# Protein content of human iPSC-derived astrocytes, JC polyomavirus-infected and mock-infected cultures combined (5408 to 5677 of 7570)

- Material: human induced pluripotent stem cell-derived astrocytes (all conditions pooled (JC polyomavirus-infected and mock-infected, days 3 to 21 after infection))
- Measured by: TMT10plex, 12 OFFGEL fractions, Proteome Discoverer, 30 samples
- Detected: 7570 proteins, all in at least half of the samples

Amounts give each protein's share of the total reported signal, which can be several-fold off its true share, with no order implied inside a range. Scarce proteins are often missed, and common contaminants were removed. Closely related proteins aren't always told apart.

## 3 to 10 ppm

| symbol | protein | matched species |
| --- | --- | --- |
| A0A0C4DFX4 | Snf2 related CREBBP activator protein | Homo sapiens |
| ABL2 | Tyrosine-protein kinase ABL2 | Homo sapiens |
| ACTR1B | Beta-centractin | Homo sapiens |
| ACVR1 | Activin receptor type-1 | Homo sapiens |
| AFTPH | Aftiphilin | Homo sapiens |
| AGFG2 | Arf-GAP domain and FG repeat-containing protein 2 | Homo sapiens |
| AKAP11 | A-kinase anchor protein 11 | Homo sapiens |
| ALG13 | N-acetylglucosaminyldiphosphodolichol N-acetylglucosaminyltransferase | Homo sapiens |
| ALKBH5 | RNA demethylase ALKBH5 | Homo sapiens |
| ANKRD13A | Ankyrin repeat domain-containing protein 13A | Homo sapiens |
| ARF5 | ADP-ribosylation factor 5 | Homo sapiens |
| ARFIP2 | Arfaptin-2 | Homo sapiens |
| ARHGAP23 | Rho GTPase-activating protein 23 | Homo sapiens |
| ARHGEF11 | Rho guanine nucleotide exchange factor 11 | Homo sapiens |
| ART3 | Ecto-ADP-ribosyltransferase 3 | Homo sapiens |
| ASAP2 | Arf-GAP with SH3 domain, ANK repeat and PH domain-containing protein 2 | Homo sapiens |
| ATG13 | Autophagy-related protein 13 | Homo sapiens |
| ATXN1 | Ataxin-1 | Homo sapiens |
| AUP1 | Lipid droplet-regulating VLDL assembly factor AUP1 | Homo sapiens |
| AURKB | Aurora kinase B | Homo sapiens |
| BCL2L1 | Apoptosis regulator Bcl-X | Homo sapiens |
| BIRC2 | Baculoviral IAP repeat-containing protein 2 | Homo sapiens |
| BIRC5 | Baculoviral IAP repeat-containing protein 5 | Homo sapiens |
| BLOC1S4 | Biogenesis of lysosome-related organelles complex 1 subunit 4 | Homo sapiens |
| BLOC1S5 | Biogenesis of lysosome-related organelles complex 1 subunit 5 | Homo sapiens |
| BRMS1L | Breast cancer metastasis-suppressor 1-like protein | Homo sapiens |
| BRPF1 | Peregrin | Homo sapiens |
| C10orf32 | BLOC-1-related complex subunit 7 | Homo sapiens |
| C6orf89 | Bombesin receptor-activated protein C6orf89 | Homo sapiens |
| CACNB3 | Voltage-dependent L-type calcium channel subunit beta-3 | Homo sapiens |
| CACUL1 | CDK2-associated and cullin domain-containing protein 1 | Homo sapiens |
| CARD8 | Caspase recruitment domain-containing protein 8 | Homo sapiens |
| CARNMT1 | Carnosine N-methyltransferase | Homo sapiens |
| CASTOR2 | Cytosolic arginine sensor for mTORC1 subunit 2 | Homo sapiens |
| CCDC137 | Coiled-coil domain-containing protein 137 | Homo sapiens |
| CCM2 | Cerebral cavernous malformations 2 protein | Homo sapiens |
| CDO1 | Cysteine dioxygenase type 1 | Homo sapiens |
| CENPC | Centromere protein C | Homo sapiens |
| CENPK | Centromere protein K | Homo sapiens |
| CGN | Cingulin | Homo sapiens |
| CHEK2 | Serine/threonine-protein kinase Chk2 | Homo sapiens |
| CHTF18 | Chromosome transmission fidelity protein 18 homolog | Homo sapiens |
| CHURC1 | Protein Churchill | Homo sapiens |
| CLMN | Calmin | Homo sapiens |
| CMTR2 | Cap-specific mRNA (nucleoside-2'-O-)-methyltransferase 2 | Homo sapiens |
| CNNM3 | Metal transporter CNNM3 | Homo sapiens |
| CNOT7 | CCR4-NOT transcription complex subunit 7 | Homo sapiens |
| COQ3 | Ubiquinone biosynthesis O-methyltransferase, mitochondrial | Homo sapiens |
| COQ8B | Atypical kinase COQ8B, mitochondrial | Homo sapiens |
| CPA4 | Carboxypeptidase A4 | Homo sapiens |
| CREBBP | CREB-binding protein | Homo sapiens |
| CRISPLD1 | Cysteine-rich secretory protein LCCL domain-containing 1 | Homo sapiens |
| CRTC2 | CREB-regulated transcription coactivator 2 | Homo sapiens |
| CSNK1E | Casein kinase I isoform epsilon | Homo sapiens |
| CUTC | Copper homeostasis protein cutC homolog | Homo sapiens |
| CXXC1 | CXXC-type zinc finger protein 1 | Homo sapiens |
| DBNDD1 | Dysbindin domain-containing protein 1 | Homo sapiens |
| DCAF11 | DDB1- and CUL4-associated factor 11 | Homo sapiens |
| DHODH | Dihydroorotate dehydrogenase (quinone), mitochondrial | Homo sapiens |
| DHRS13 | Dehydrogenase/reductase SDR family member 13 | Homo sapiens |
| DMAP1 | DNA methyltransferase 1-associated protein 1 | Homo sapiens |
| DMXL2 | DmX-like protein 2 | Homo sapiens |
| DNALI1 | Axonemal dynein light intermediate polypeptide 1 | Homo sapiens |
| DNASE1L1 | Deoxyribonuclease-1-like 1 | Homo sapiens |
| DPH6 | Diphthine--ammonia ligase | Homo sapiens |
| ECM1 | Extracellular matrix protein 1 | Homo sapiens |
| ECT2 | Protein ECT2 | Homo sapiens |
| ELF1 | ETS-related transcription factor Elf-1 | Homo sapiens |
| ENTPD5 | Nucleoside diphosphate phosphatase ENTPD5 | Homo sapiens |
| EPHA5 | Receptor protein-tyrosine kinase | Homo sapiens |
| ERF | ETS domain-containing transcription factor ERF | Homo sapiens |
| EVL | Ena/VASP-like protein | Homo sapiens |
| FAM210B | Protein FAM210B, mitochondrial | Homo sapiens |
| FCGRT | IgG receptor FcRn large subunit p51 | Homo sapiens |
| FCSK | L-fucose kinase | Homo sapiens |
| FHIP2B | FHF complex subunit HOOK-interacting protein 2B | Homo sapiens |
| FLCN | Folliculin | Homo sapiens |
| FRA10AC1 | Protein FRA10AC1 | Homo sapiens |
| FRMD3 | FERM domain-containing protein 3 | Homo sapiens |
| G6PC3 | Glucose-6-phosphatase 3 | Homo sapiens |
| GALC | Galactocerebrosidase | Homo sapiens |
| GCC1 | GRIP and coiled-coil domain-containing protein 1 | Homo sapiens |
| GET1 | Guided entry of tail-anchored proteins factor 1 | Homo sapiens |
| GLUD2 | Glutamate dehydrogenase 2, mitochondrial | Homo sapiens |
| GMNN | Geminin | Homo sapiens |
| GNPNAT1 | Glucosamine 6-phosphate N-acetyltransferase | Homo sapiens |
| GOLPH3L | Golgi phosphoprotein 3-like | Homo sapiens |
| GRAMD4 | GRAM domain-containing protein 4 | Homo sapiens |
| GUF1 | Translation factor GUF1, mitochondrial | Homo sapiens |
| HAUS7 | HAUS augmin-like complex subunit 7 | Homo sapiens |
| HELZ2 | 3'-5' exoribonuclease HELZ2 | Homo sapiens |
| HMGCR | 3-hydroxy-3-methylglutaryl-coenzyme A reductase | Homo sapiens |
| HMGXB4 | HMG domain-containing protein 4 | Homo sapiens |
| HPCAL1 | Hippocalcin-like protein 1 | Homo sapiens |
| HSD17B7 | 3-keto-steroid reductase/17-beta-hydroxysteroid dehydrogenase 7 | Homo sapiens |
| ICE2 | Little elongation complex subunit 2 | Homo sapiens |
| IFT70B | Intraflagellar transport protein 70B | Homo sapiens |
| IFT88 | Intraflagellar transport protein 88 homolog | Homo sapiens |
| INTS2 | Integrator complex subunit 2 | Homo sapiens |
| INTS8 | Integrator complex subunit 8 | Homo sapiens |
| ISOC2 | Isochorismatase domain-containing protein 2 | Homo sapiens |
| ITFG1 | T-cell immunomodulatory protein | Homo sapiens |
| JPH2 | Junctophilin-2 | Homo sapiens |
| Jvgp2 | Minor capsid protein VP2 | JC polyomavirus |
| KATNB1 | Katanin p80 WD40 repeat-containing subunit B1 | Homo sapiens |
| KBTBD2 | Kelch repeat and BTB domain-containing protein 2 | Homo sapiens |
| KCTD9 | BTB/POZ domain-containing protein KCTD9 | Homo sapiens |
| KIF22 | Kinesin-like protein KIF22 | Homo sapiens |
| KLHL9 | Kelch-like protein 9 | Homo sapiens |
| KMT2B | [Histone H3]-lysine(4) N-trimethyltransferase | Homo sapiens |
| KNOP1 | Lysine-rich nucleolar protein 1 | Homo sapiens |
| KNSTRN | Small kinetochore-associated protein | Homo sapiens |
| LAGE3 | EKC/KEOPS complex subunit LAGE3 | Homo sapiens |
| LARP6 | La-related protein 6 | Homo sapiens |
| LIMD2 | LIM domain-containing protein 2 | Homo sapiens |
| LIN37 | Protein lin-37 homolog | Homo sapiens |
| LIN54 | Protein lin-54 homolog | Homo sapiens |
| LOXL3 | Lysyl oxidase homolog | Homo sapiens |
| LPL | Phospholipase A1 | Homo sapiens |
| LRATD2 | Protein LRATD2 | Homo sapiens |
| LRCH4 | Leucine-rich repeat and calponin homology domain-containing protein 4 | Homo sapiens |
| LRRC8C | Volume-regulated anion channel subunit LRRC8C | Homo sapiens |
| MADD | MAP kinase-activating death domain protein | Homo sapiens |
| MAK16 | Protein MAK16 homolog | Homo sapiens |
| MAN1C1 | Mannosyl-oligosaccharide 1,2-alpha-mannosidase IC | Homo sapiens |
| MARK1 | Serine/threonine-protein kinase MARK1 | Homo sapiens |
| MAST4 | Microtubule-associated serine/threonine-protein kinase 4 | Homo sapiens |
| MED18 | Mediator of RNA polymerase II transcription subunit 18 | Homo sapiens |
| METTL2B | tRNA N(3)-cytidine methyltransferase METTL2B | Homo sapiens |
| METTL5 | rRNA N6-adenosine-methyltransferase METTL5 | Homo sapiens |
| MGST1 | Microsomal glutathione S-transferase 1 | Homo sapiens |
| MIB1 | E3 ubiquitin-protein ligase MIB1 | Homo sapiens |
| MINDY3 | Ubiquitin carboxyl-terminal hydrolase MINDY-3 | Homo sapiens |
| MKLN1 | Muskelin | Homo sapiens |
| MMTAG2 | Multiple myeloma tumor-associated protein 2 | Homo sapiens |
| MOB2 | MOB kinase activator 2 | Homo sapiens |
| MPG | DNA-3-methyladenine glycosylase | Homo sapiens |
| MPHOSPH8 | M-phase phosphoprotein 8 | Homo sapiens |
| MRPL23 | Large ribosomal subunit protein uL23m | Homo sapiens |
| MRTFA | Myocardin-related transcription factor A | Homo sapiens |
| MTHFR | Methylenetetrahydrofolate reductase | Homo sapiens |
| MVB12A | Multivesicular body subunit 12A | Homo sapiens |
| MYO19 | Unconventional myosin-XIX | Homo sapiens |
| MYO5C | Unconventional myosin-Vc | Homo sapiens |
| N4BP2 | NEDD4-binding protein 2 | Homo sapiens |
| NCKIPSD | NCK-interacting protein with SH3 domain | Homo sapiens |
| NCOA2 | Nuclear receptor coactivator 2 | Homo sapiens |
| NDOR1 | NADPH-dependent diflavin oxidoreductase 1 | Homo sapiens |
| NEDD4L | E3 ubiquitin-protein ligase | Homo sapiens |
| NFATC2IP | NFATC2-interacting protein | Homo sapiens |
| NFATC4 | Nuclear factor of activated T-cells, cytoplasmic 4 | Homo sapiens |
| NFIA | Nuclear factor 1 | Homo sapiens |
| NKTR | NK-tumor recognition protein | Homo sapiens |
| NUAK1 | NUAK family SNF1-like kinase 1 | Homo sapiens |
| OGFOD3 | 2-oxoglutarate and iron-dependent oxygenase domain-containing protein 3 | Homo sapiens |
| ORC4 | Origin recognition complex subunit 4 | Homo sapiens |
| OTUD4 | OTU domain-containing protein 4 | Homo sapiens |
| PARP2 | Poly [ADP-ribose] polymerase | Homo sapiens |
| PCDHGC4 | Protocadherin gamma-C4 | Homo sapiens |
| PCLAF | PCNA-associated factor | Homo sapiens |
| PEX1 | Peroxin-1 | Homo sapiens |
| PEX2 | Peroxisome biogenesis factor 2 | Homo sapiens |
| PGM5 | Phosphoglucomutase-like protein 5 | Homo sapiens |
| PHLDA3 | Pleckstrin homology-like domain family A member 3 | Homo sapiens |
| PIGO | GPI ethanolamine phosphate transferase 3, catalytic subunit | Homo sapiens |
| PLEKHM2 | Pleckstrin homology domain-containing family M member 2 | Homo sapiens |
| PM20D2 | Xaa-Arg dipeptidase | Homo sapiens |
| PMS2 | Mismatch repair endonuclease PMS2 | Homo sapiens |
| POLI | DNA polymerase iota | Homo sapiens |
| POLR2L | DNA-directed RNA polymerases I, II, and III subunit RPABC5 | Homo sapiens |
| PPIL2 | RING-type E3 ubiquitin-protein ligase PPIL2 | Homo sapiens |
| PPP1R1B | DARPP-32 | Homo sapiens |
| PPP3CB | Serine/threonine-protein phosphatase 2B catalytic subunit beta isoform | Homo sapiens |
| PRDM16 | Histone-lysine N-methyltransferase PRDM16 | Homo sapiens |
| PRMT7 | Protein arginine N-methyltransferase 7 | Homo sapiens |
| PRORP | Mitochondrial ribonuclease P catalytic subunit | Homo sapiens |
| PTS | 6-pyruvoyl tetrahydrobiopterin synthase | Homo sapiens |
| PXK | PX domain-containing protein kinase-like protein | Homo sapiens |
| PXMP4 | Peroxisomal membrane protein 4 | Homo sapiens |
| QTRT2 | Queuine tRNA-ribosyltransferase accessory subunit 2 | Homo sapiens |
| RAB11FIP1 | Rab11 family-interacting protein 1 | Homo sapiens |
| RAB28 | Ras-related protein Rab-28 | Homo sapiens |
| RAD18 | E3 ubiquitin-protein ligase RAD18 | Homo sapiens |
| RALYL | RNA-binding Raly-like protein | Homo sapiens |
| RCAN1 | Calcipressin-1 | Homo sapiens |
| RECQL5 | ATP-dependent DNA helicase Q5 | Homo sapiens |
| RIOK2 | Serine/threonine-protein kinase RIO2 | Homo sapiens |
| RIPK2 | Receptor-interacting serine/threonine-protein kinase 2 | Homo sapiens |
| RNASEH2B | Ribonuclease H2 subunit B | Homo sapiens |
| RNASET2 | Ribonuclease T2 | Homo sapiens |
| RPP38 | Ribonuclease P protein subunit p38 | Homo sapiens |
| RPS6KA1 | Ribosomal protein S6 kinase alpha-1 | Homo sapiens |
| SAMD4A | Protein Smaug homolog 1 | Homo sapiens |
| SCUBE3 | Signal peptide, CUB and EGF-like domain-containing protein 3 | Homo sapiens |
| SEC61A2 | Protein transport protein Sec61 subunit alpha isoform 2 | Homo sapiens |
| SELENOS | Selenoprotein S | Homo sapiens |
| SEMG2 | Semenogelin-2 | Homo sapiens |
| SHARPIN | Sharpin | Homo sapiens |
| SIK3 | Non-specific serine/threonine protein kinase | Homo sapiens |
| SLC15A4 | Solute carrier family 15 member 4 | Homo sapiens |
| SLC16A3 | Monocarboxylate transporter 4 | Homo sapiens |
| SLC22A23 | Solute carrier family 22 member 23 | Homo sapiens |
| SLC25A10 | Mitochondrial dicarboxylate carrier | Homo sapiens |
| SLC25A15 | Mitochondrial ornithine transporter 1 | Homo sapiens |
| SLC2A12 | Solute carrier family 2, facilitated glucose transporter member 12 | Homo sapiens |
| SLC38A9 | Sodium-coupled neutral amino acid transporter 9 | Homo sapiens |
| SLC43A3 | Equilibrative nucleobase transporter 1 | Homo sapiens |
| SLITRK5 | SLIT and NTRK-like protein 5 | Homo sapiens |
| SMARCD2 | SWI/SNF-related matrix-associated actin-dependent regulator of chromatin subfamily D member 2 | Homo sapiens |
| SMARCD3 | SWI/SNF-related matrix-associated actin-dependent regulator of chromatin subfamily D member 3 | Homo sapiens |
| SMG9 | Nonsense-mediated mRNA decay factor SMG9 | Homo sapiens |
| SNX14 | Sorting nexin-14 | Homo sapiens |
| SS18 | Protein SSXT | Homo sapiens |
| STXBP6 | Syntaxin-binding protein 6 | Homo sapiens |
| SUDS3 | Sin3 histone deacetylase corepressor complex component SDS3 | Homo sapiens |
| SULF2 | Extracellular sulfatase Sulf-2 | Homo sapiens |
| SUPT7L | STAGA complex 65 subunit gamma | Homo sapiens |
| SURF2 | Surfeit locus protein 2 | Homo sapiens |
| SYF2 | Pre-mRNA-splicing factor SYF2 | Homo sapiens |
| TAF1 | Transcription initiation factor TFIID subunit 1 | Homo sapiens |
| TAF4 | Transcription initiation factor TFIID subunit 4 | Homo sapiens |
| TAF5 | Transcription initiation factor TFIID subunit 5 | Homo sapiens |
| TARBP2 | RISC-loading complex subunit TARBP2 | Homo sapiens |
| TCF20 | Transcription factor 20 | Homo sapiens |
| TCF7L2 | TCF7L2 isoform pFC8A_TCF7L2_H7_ex1-11-13-13b | Homo sapiens |
| TFB1M | Dimethyladenosine transferase 1, mitochondrial | Homo sapiens |
| TFB2M | Dimethyladenosine transferase 2, mitochondrial | Homo sapiens |
| TGFB3 | Transforming growth factor beta-3 proprotein | Homo sapiens |
| THG1L | Probable tRNA(His) guanylyltransferase | Homo sapiens |
| THNSL1 | Threonine synthase-like 1 | Homo sapiens |
| TIMM13 | Mitochondrial import inner membrane translocase subunit Tim13 | Homo sapiens |
| TMA16 | Translation machinery-associated protein 16 | Homo sapiens |
| TMEM104 | Transmembrane protein 104 | Homo sapiens |
| TMEM132D | Transmembrane protein 132D | Homo sapiens |
| TMEM147 | BOS complex subunit TMEM147 | Homo sapiens |
| TMEM165 | Putative divalent cation/proton antiporter TMEM165 | Homo sapiens |
| TMEM41B | Transmembrane protein 41B | Homo sapiens |
| TMEM47 | Transmembrane protein 47 | Homo sapiens |
| TRAF7 | E3 ubiquitin-protein ligase TRAF7 | Homo sapiens |
| TRAK1 | Trafficking kinesin-binding protein 1 | Homo sapiens |
| TRAPPC13 | Trafficking protein particle complex subunit 13 | Homo sapiens |
| TRMT11 | tRNA (guanine(10)-N(2))-methyltransferase TRMT11 | Homo sapiens |
| TRNAU1AP | tRNA selenocysteine 1-associated protein 1 | Homo sapiens |
| TRPV2 | Transient receptor potential cation channel subfamily V member 2 | Homo sapiens |
| TTC38 | Tetratricopeptide repeat protein 38 | Homo sapiens |
| TTC8 | Tetratricopeptide repeat protein 8 | Homo sapiens |
| TULP3 | Tubby-related protein 3 | Homo sapiens |
| TUT7 | Terminal uridylyltransferase 7 | Homo sapiens |
| TXNL4B | Thioredoxin-like protein 4B | Homo sapiens |
| TXNRD3 | Thioredoxin reductase 3 | Homo sapiens |
| UBE2T | Ubiquitin-conjugating enzyme E2 T | Homo sapiens |
| UBL7 | Ubiquitin-like protein 7 | Homo sapiens |
| UHRF2 | E3 ubiquitin-protein ligase UHRF2 | Homo sapiens |
| UTP18 | U3 small nucleolar RNA-associated protein 18 homolog | Homo sapiens |
| UVRAG | UV radiation resistance-associated gene protein | Homo sapiens |
| VEZF1 | Vascular endothelial zinc finger 1 | Homo sapiens |
| VMA21 | Vacuolar ATPase assembly integral membrane protein VMA21 | Homo sapiens |
| VPS13B | Intermembrane lipid transfer protein VPS13B | Homo sapiens |
| WARS2 | Tryptophan--tRNA ligase, mitochondrial | Homo sapiens |
| XPO6 | Exportin-6 | Homo sapiens |
| ZKSCAN8 | Zinc finger protein with KRAB and SCAN domains 8 | Homo sapiens |
| ZMIZ1 | Zinc finger MIZ domain-containing protein 1 | Homo sapiens |
| ZMYND11 | Zinc finger MYND domain-containing protein 11 | Homo sapiens |
| ZNF143 | Zinc finger protein 143 | Homo sapiens |
| ZNF208 | Zinc finger protein 208 | Homo sapiens |
| ZNF579 | Zinc finger protein 579 | Homo sapiens |
| ZNF609 | Zinc finger protein 609 | Homo sapiens |
| ZNF644 | Zinc finger protein 644 | Homo sapiens |
| ZWILCH | Protein zwilch homolog | Homo sapiens |
| ZWINT | Outer kinetochore KNL1 complex subunit ZWINT | Homo sapiens |